== TH1 – Thiamine biosynthetic bifunctional enzyme TH1, chloroplastic in Arabidopsis thaliana ==

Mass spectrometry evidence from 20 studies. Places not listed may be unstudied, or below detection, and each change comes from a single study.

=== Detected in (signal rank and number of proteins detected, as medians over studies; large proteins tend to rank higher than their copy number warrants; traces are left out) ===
  seedling  no. 2200 of 5800 (7 studies, 1900 to 2900)
  leaf  no. 1700 of 3100 (5 studies, 1100 to 2900)
  shoot  no. 3100 of 6000 (3 studies, 2700 to 4100)
  seed  no. 3700 of 7800 (1 study)
  root  no. 3800 of 7300 (2 studies, 3300 to 4200)
  whole plant  no. 3400 of 4900 (3 studies, 2400 to 4600)

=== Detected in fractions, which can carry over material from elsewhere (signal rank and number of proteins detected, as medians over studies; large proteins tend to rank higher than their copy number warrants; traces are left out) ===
  cell suspension culture, soluble fraction  no. 1600 of 6000 (1 study)

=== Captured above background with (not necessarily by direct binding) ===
  5PCP-InsP5 bead pull-down vs control beads — shoots of 3-week-old Arabidopsis thaliana seedlings — quantified only in InsP7 analog beads (n=2)